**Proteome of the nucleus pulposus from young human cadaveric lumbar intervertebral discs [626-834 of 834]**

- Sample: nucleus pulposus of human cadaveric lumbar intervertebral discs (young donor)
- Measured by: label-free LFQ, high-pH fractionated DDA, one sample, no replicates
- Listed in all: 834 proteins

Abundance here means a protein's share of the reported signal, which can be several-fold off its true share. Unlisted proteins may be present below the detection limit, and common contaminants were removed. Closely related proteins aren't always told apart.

GALNT18 (Polypeptide N-acetylgalactosaminyltransferase 18) [Q6P9A2]: 12 ppm; RPL3 (Large ribosomal subunit protein uL3) [P39023]: 12 ppm; CFHR1 (Complement factor H-related protein 1) [Q03591]: 12 ppm; TINAGL1 (Tubulointerstitial nephritis antigen-like) [Q9GZM7]: 11 ppm; COL16A1 (Collagen alpha-1(XVI) chain) [Q07092]: 11 ppm; ARHGDIA (Rho GDP-dissociation inhibitor 1) [P52565]: 11 ppm; CAPN2 (Calpain-2 catalytic subunit) [P17655]: 11 ppm; PLXNB2 (Plexin-B2) [O15031]: 11 ppm; CPNE3 (Copine-3) [O75131]: 11 ppm; ADH5 (Alcohol dehydrogenase class-3) [P11766]: 11 ppm; HDGF (Hepatoma-derived growth factor) [P51858]: 11 ppm; PLS3 (Plastin-3) [P13797]: 11 ppm; DDX17 (Probable ATP-dependent RNA helicase DDX17) [Q92841]: 11 ppm; CA1 (Carbonic anhydrase 1) [P00915]: 11 ppm; CLIC4 (Chloride intracellular channel protein 4) [Q9Y696]: 11 ppm; TPM4 (Tropomyosin alpha-4 chain) [P67936]: 11 ppm; FAM20C (Extracellular serine/threonine protein kinase FAM20C) [Q8IXL6]: 11 ppm; P4HA2 (Prolyl 4-hydroxylase subunit alpha-2) [O15460]: 11 ppm; RPL35A (Large ribosomal subunit protein eL33) [P18077]: 11 ppm; RPL9 (Large ribosomal subunit protein uL6) [P32969]: 11 ppm; NPC2 (NPC intracellular cholesterol transporter 2) [P61916]: 11 ppm; GAA (Lysosomal alpha-glucosidase) [P10253]: 11 ppm.
C6 (Complement component C6) [P13671]: 11 ppm; TUBB (Tubulin beta chain) [P07437]: 11 ppm; SPTBN1 (Spectrin beta chain, non-erythrocytic 1) [Q01082]: 11 ppm; LASP1 (LIM and SH3 domain protein 1) [Q14847]: 11 ppm; LGALS3BP (Galectin-3-binding protein) [Q08380]: 11 ppm; CALR (Calreticulin) [P27797]: 11 ppm; SORBS1 (Sorbin and SH3 domain-containing protein 1) [Q9BX66]: 10 ppm; C1QB (Complement C1q subcomponent subunit B) [P02746]: 10 ppm; PLCD1 (1-phosphatidylinositol 4,5-bisphosphate phosphodiesterase delta-1) [P51178]: 10 ppm; CAPZB (F-actin-capping protein subunit beta) [P47756]: 10 ppm; RPS25 (Small ribosomal subunit protein eS25) [P62851]: 10 ppm; SEMA3D (Semaphorin-3D) [O95025]: 10 ppm; MYH8 (Myosin-8) [P13535]: 10 ppm; LAMB1 (Laminin subunit beta-1) [P07942]: 10 ppm; ESD (S-formylglutathione hydrolase) [P10768]: 10 ppm; VARS1 (Valine--tRNA ligase) [P26640]: 10 ppm; TMOD4 (Tropomodulin-4) [Q9NZQ9]: 10 ppm; PCYOX1 (Prenylcysteine oxidase 1) [Q9UHG3]: 10 ppm; HMCN1 (Hemicentin-1) [Q96RW7]: 10 ppm; GALK1 (Galactokinase) [P51570]: 9.9 ppm; FLNC (Filamin-C) [Q14315]: 9.7 ppm; PSMA7 (Proteasome subunit alpha type-7) [O14818]: 9.7 ppm.
CYB5R3 (NADH-cytochrome b5 reductase 3) [P00387]: 9.7 ppm; HADHB (Trifunctional enzyme subunit beta, mitochondrial) [P55084]: 9.6 ppm; HADHA (Trifunctional enzyme subunit alpha, mitochondrial) [P40939]: 9.6 ppm; ITIH3 (Inter-alpha-trypsin inhibitor heavy chain H3) [Q06033]: 9.5 ppm; TNNI2 (Troponin I, fast skeletal muscle) [P48788]: 9.5 ppm; YARS1 (Tyrosine--tRNA ligase, cytoplasmic) [P54577]: 9.4 ppm; CTSB (Cathepsin B) [P07858]: 9.4 ppm; METRNL (Meteorin-like protein) [Q641Q3]: 9.3 ppm; MAPK1 (Mitogen-activated protein kinase 1) [P28482]: 9.3 ppm; HS3ST1 (Heparan sulfate glucosamine 3-O-sulfotransferase 1) [O14792]: 9.3 ppm; HRG (Histidine-rich glycoprotein) [P04196]: 9.2 ppm; RPL27 (Large ribosomal subunit protein eL27) [P61353]: 9.2 ppm; SERPINA6 (Corticosteroid-binding globulin) [P08185]: 9.2 ppm; NPM1 (Nucleophosmin) [P06748]: 9.1 ppm; ITGA5 (Integrin alpha-5) [P08648]: 9.1 ppm; HNRNPM (Heterogeneous nuclear ribonucleoprotein M) [P52272]: 9.1 ppm; LRRC17 (Leucine-rich repeat-containing protein 17) [Q8N6Y2]: 9.1 ppm; SEPTIN7 (Septin-7) [Q16181]: 9.1 ppm; SDK2 (Protein sidekick-2) [Q58EX2]: 8.9 ppm; TNNT3 (Troponin T, fast skeletal muscle) [P45378]: 8.9 ppm; AKR1C1/AKR1C2 (Aldo-keto reductase family 1 member C1) [Q04828]: 8.9 ppm; UBE2N/UBE2NL (Ubiquitin-conjugating enzyme E2 N) [P61088]: 8.9 ppm.
GNLY (Granulysin) [P22749]: 8.9 ppm; DNAJB11 (DnaJ homolog subfamily B member 11) [Q9UBS4]: 8.9 ppm; EPYC (Epiphycan) [Q99645]: 8.8 ppm; TNNT1 (Troponin T, slow skeletal muscle) [P13805]: 8.8 ppm; DCTN2 (Dynactin subunit 2) [Q13561]: 8.7 ppm; MAP1B (Microtubule-associated protein 1B) [P46821]: 8.7 ppm; PRDX5 (Peroxiredoxin-5, mitochondrial) [P30044]: 8.6 ppm; S100B (Protein S100-B) [P04271]: 8.6 ppm; USO1 (General vesicular transport factor p115) [O60763]: 8.5 ppm; ST13/ST13P5/ST13P4 (Hsc70-interacting protein) [P50502]: 8.5 ppm; MTHFD1 (C-1-tetrahydrofolate synthase, cytoplasmic) [P11586]: 8.4 ppm; CTSZ (Cathepsin Z) [Q9UBR2]: 8.4 ppm; GLG1 (Golgi apparatus protein 1) [Q92896]: 8.3 ppm; RPL13A/RPL13AP3 (Large ribosomal subunit protein uL13) [P40429]: 8.2 ppm; RPS8 (Small ribosomal subunit protein eS8) [P62241]: 8.2 ppm; SCARB2 (Lysosome membrane protein 2) [Q14108]: 8.2 ppm; DPP7 (Dipeptidyl peptidase 2) [Q9UHL4]: 8.1 ppm; MYOM3 (Myomesin-3) [Q5VTT5]: 8.1 ppm; RPS13 (Small ribosomal subunit protein uS15) [P62277]: 8.1 ppm; NDUFS1 (NADH-ubiquinone oxidoreductase 75 kDa subunit, mitochondrial) [P28331]: 8 ppm; GFPT1 (Glutamine--fructose-6-phosphate aminotransferase [isomerizing] 1) [Q06210]: 8 ppm; ATP1B1 (Sodium/potassium-transporting ATPase subunit beta-1) [P05026]: 7.8 ppm.
NUP93 (Nuclear pore complex protein Nup93) [Q8N1F7]: 7.8 ppm; MYL6B (Myosin light chain 6B) [P14649]: 7.7 ppm; SERBP1 (SERPINE1 mRNA-binding protein 1) [Q8NC51]: 7.7 ppm; BMP1 (Bone morphogenetic protein 1) [P13497]: 7.7 ppm; SSR4 (Translocon-associated protein subunit delta) [P51571]: 7.6 ppm; LOXL4 (Lysyl oxidase homolog 4) [Q96JB6]: 7.6 ppm; SEPTIN11 (Septin-11) [Q9NVA2]: 7.5 ppm; USP5 (Ubiquitin carboxyl-terminal hydrolase 5) [P45974]: 7.5 ppm; AMBP (Protein AMBP) [P02760]: 7.5 ppm; NUDC (Nuclear migration protein nudC) [Q9Y266]: 7.5 ppm; RAB5C (Ras-related protein Rab-5C) [P51148]: 7.5 ppm; PRCP (Lysosomal Pro-X carboxypeptidase) [P42785]: 7.5 ppm; CAP1 (Adenylyl cyclase-associated protein 1) [Q01518]: 7.4 ppm; HYOU1 (Hypoxia up-regulated protein 1) [Q9Y4L1]: 7.4 ppm; ICAM1 (Intercellular adhesion molecule 1) [P05362]: 7.4 ppm; GOLM2 (Protein GOLM2) [Q6P4E1]: 7.3 ppm; DARS1 (Aspartate--tRNA ligase, cytoplasmic) [P14868]: 7.3 ppm; LAMA4 (Laminin subunit alpha-4) [Q16363]: 7.3 ppm; SLC25A24 (Mitochondrial adenyl nucleotide antiporter SLC25A24) [Q6NUK1]: 7.3 ppm; SELENBP1 (Methanethiol oxidase) [Q13228]: 7.2 ppm; DMD (Dystrophin) [P11532]: 7.2 ppm; ECHS1 (Enoyl-CoA hydratase, mitochondrial) [P30084]: 7.1 ppm.
PRPS1/PRPS1L1 (Ribose-phosphate pyrophosphokinase 1) [P60891]: 7.1 ppm; MVP (Major vault protein) [Q14764]: 7.1 ppm; LTA4H (Leukotriene A-4 hydrolase) [P09960]: 7.1 ppm; SUB1 (Activated RNA polymerase II transcriptional coactivator p15) [P53999]: 7 ppm; RPS24 (Small ribosomal subunit protein eS24) [P62847]: 7 ppm; GYG1 (Glycogenin-1) [P46976]: 6.9 ppm; LMNB1 (Lamin-B1) [P20700]: 6.9 ppm; PAFAH1B2 (Platelet-activating factor acetylhydrolase IB subunit alpha2) [P68402]: 6.8 ppm; LDB3 (LIM domain-binding protein 3) [O75112]: 6.8 ppm; AOC2 (Amine oxidase [copper-containing] 2) [O75106]: 6.8 ppm; FAM114A1 (Protein NOXP20) [Q8IWE2]: 6.7 ppm; ANGPTL5 (Angiopoietin-related protein 5) [Q86XS5]: 6.7 ppm; WDR1 (WD repeat-containing protein 1) [O75083]: 6.7 ppm; SERPINB1 (Leukocyte elastase inhibitor) [P30740]: 6.7 ppm; CCT7 (T-complex protein 1 subunit eta) [Q99832]: 6.6 ppm; USP14 (Ubiquitin carboxyl-terminal hydrolase 14) [P54578]: 6.5 ppm; ARRB1 (Beta-arrestin-1) [P49407]: 6.4 ppm; LMCD1 (LIM and cysteine-rich domains protein 1) [Q9NZU5]: 6.4 ppm; BTD (Biotinidase) [P43251]: 6.3 ppm; PSMC3 (26S proteasome regulatory subunit 6A) [P17980]: 6.3 ppm; HARS1 (Histidine--tRNA ligase, cytoplasmic) [P12081]: 6.1 ppm; PSMC2 (26S proteasome regulatory subunit 7) [P35998]: 6.1 ppm.
SERPINF2 (Alpha-2-antiplasmin) [P08697]: 6 ppm; MYOM2 (Myomesin-2) [P54296]: 6 ppm; IGFALS (Insulin-like growth factor-binding protein complex acid labile subunit) [P35858]: 5.9 ppm; MAP4 (Microtubule-associated protein 4) [P27816]: 5.9 ppm; VCP (Transitional endoplasmic reticulum ATPase) [P55072]: 5.8 ppm; PTPRD (Receptor-type tyrosine-protein phosphatase delta) [P23468]: 5.7 ppm; SH3BGRL (Adapter SH3BGRL) [O75368]: 5.7 ppm; APRT (Adenine phosphoribosyltransferase) [P07741]: 5.7 ppm; CNPY2 (Protein canopy homolog 2) [Q9Y2B0]: 5.7 ppm; CA2 (Carbonic anhydrase 2) [P00918]: 5.6 ppm; ANXA8L1/ANXA8 (Annexin A8-like protein 1) [Q5VT79]: 5.6 ppm; TLN1 (Talin-1) [Q9Y490]: 5.4 ppm; ACAA2 (3-ketoacyl-CoA thiolase, mitochondrial) [P42765]: 5.3 ppm; TCP1 (T-complex protein 1 subunit alpha) [P17987]: 5.3 ppm; PPA2 (Inorganic pyrophosphatase 2, mitochondrial) [Q9H2U2]: 5.3 ppm; RPS12 (Small ribosomal subunit protein eS12) [P25398]: 5.3 ppm; SND1 (Staphylococcal nuclease domain-containing protein 1) [Q7KZF4]: 5.3 ppm; GNS (N-acetylglucosamine-6-sulfatase) [P15586]: 5.1 ppm; NID1 (Nidogen-1) [P14543]: 5.1 ppm; RPS4X (Small ribosomal subunit protein eS4, X isoform) [P62701]: 5 ppm; ACTR1A (Alpha-centractin) [P61163]: 5 ppm; GLUD1/GLUD2 (Glutamate dehydrogenase 1, mitochondrial) [P00367]: 5 ppm.
PGM5 (Phosphoglucomutase-like protein 5) [Q15124]: 5 ppm; MYL12A/MYL12B (Myosin regulatory light chain 12A) [P19105]: 4.9 ppm; CAT (Catalase) [P04040]: 4.8 ppm; UQCRC1 (Cytochrome b-c1 complex subunit 1, mitochondrial) [P31930]: 4.7 ppm; ASAH1 (Acid ceramidase) [Q13510]: 4.7 ppm; ARPC2 (Actin-related protein 2/3 complex subunit 2) [O15144]: 4.6 ppm; MAN2A1 (Alpha-mannosidase 2) [Q16706]: 4.6 ppm; SIL1 (Nucleotide exchange factor SIL1) [Q9H173]: 4.6 ppm; SDCBP (Syntenin-1) [O00560]: 4.5 ppm; C4BPA (C4b-binding protein alpha chain) [P04003]: 4.5 ppm; CPB2 (Carboxypeptidase B2) [Q96IY4]: 4.5 ppm; GBE1 (1,4-alpha-glucan-branching enzyme) [Q04446]: 4.3 ppm; HNRNPD (Heterogeneous nuclear ribonucleoprotein D0) [Q14103]: 4.2 ppm; DCTN1 (Dynactin subunit 1) [Q14203]: 4.1 ppm; GPD1 (Glycerol-3-phosphate dehydrogenase [NAD(+)], cytoplasmic) [P21695]: 4.1 ppm; B4GAT1 (Beta-1,4-glucuronyltransferase 1) [O43505]: 4 ppm; GMPPB (Mannose-1-phosphate guanylyltransferase catalytic subunit beta) [Q9Y5P6]: 4 ppm; VPS35 (Vacuolar protein sorting-associated protein 35) [Q96QK1]: 3.8 ppm; UGGT1 (UDP-glucose:glycoprotein glucosyltransferase 1) [Q9NYU2]: 3.8 ppm; PCSK1 (Neuroendocrine convertase 1) [P29120]: 3.8 ppm; HSPA4 (Heat shock 70 kDa protein 4) [P34932]: 3.7 ppm; CD163 (Scavenger receptor cysteine-rich type 1 protein M130) [Q86VB7]: 3.6 ppm.
SLC2A1 (Solute carrier family 2, facilitated glucose transporter member 1) [P11166]: 3.6 ppm; EIF2S1 (Eukaryotic translation initiation factor 2 subunit 1) [P05198]: 3.4 ppm; LAMB2 (Laminin subunit beta-2) [P55268]: 3.4 ppm; SNX3 (Sorting nexin-3) [O60493]: 3.3 ppm; CPZ (Carboxypeptidase Z) [Q66K79]: 3.3 ppm; ACO2 (Aconitate hydratase, mitochondrial) [Q99798]: 3.3 ppm; FKBP10 (Peptidyl-prolyl cis-trans isomerase FKBP10) [Q96AY3]: 3.2 ppm; HSPD1 (60 kDa heat shock protein, mitochondrial) [P10809]: 3.2 ppm; OPA1 (Dynamin-like GTPase OPA1, mitochondrial) [O60313]: 3.2 ppm; PHPT1 (14 kDa phosphohistidine phosphatase) [Q9NRX4]: 3.2 ppm; IDH2 (Isocitrate dehydrogenase [NADP], mitochondrial) [P48735]: 3.1 ppm; MYBPC1 (Myosin-binding protein C, slow-type) [Q00872]: 2.8 ppm; MLEC (Malectin) [Q14165]: 2.8 ppm; RRAS (Ras-related protein R-Ras) [P10301]: 2.7 ppm; KLKB1 (Plasma kallikrein) [P03952]: 2.6 ppm; CAND1 (Cullin-associated NEDD8-dissociated protein 1) [Q86VP6]: 2.6 ppm; SLC38A10 (Solute carrier family 38 member 10) [Q9HBR0]: 2.6 ppm; RPS21 (Small ribosomal subunit protein eS21) [P63220]: 2.6 ppm; NPEPPS (Puromycin-sensitive aminopeptidase) [P55786]: 2.4 ppm; CNDP2 (Cytosolic non-specific dipeptidase) [Q96KP4]: 2.4 ppm; MYH11 (Myosin-11) [P35749]: 2.2 ppm; ALDH6A1 (Methylmalonate-semialdehyde/malonate-semialdehyde dehydrogenase [acylating], mitochondrial) [Q02252]: 2.1 ppm.
BPNT2 (Golgi-resident adenosine 3',5'-bisphosphate 3'-phosphatase) [Q9NX62]: 2 ppm; BST1 (ADP-ribosyl cyclase/cyclic ADP-ribose hydrolase 2) [Q10588]: 2 ppm; ADH1B/ADH1A (All-trans-retinol dehydrogenase [NAD(+)] ADH1B) [P00325]: 1.9 ppm; SUGT1 (Protein SGT1 homolog) [Q9Y2Z0]: 1.4 ppm; S100A9 (Protein S100-A9) [P06702]: 1.4 ppm; CXCL10 (C-X-C motif chemokine 10) [P02778]: 1.1 ppm; MYBPC2 (Myosin-binding protein C, fast-type) [Q14324]: 1.1 ppm; PRPH (Peripherin) [P41219]: 0.9 ppm; MYOM1 (Myomesin-1) [P52179]: 0.73 ppm; KRTDAP (Keratinocyte differentiation-associated protein) [P60985]: 0.46 ppm; STAM2 (Signal transducing adapter molecule 2) [O75886]: 0.36 ppm.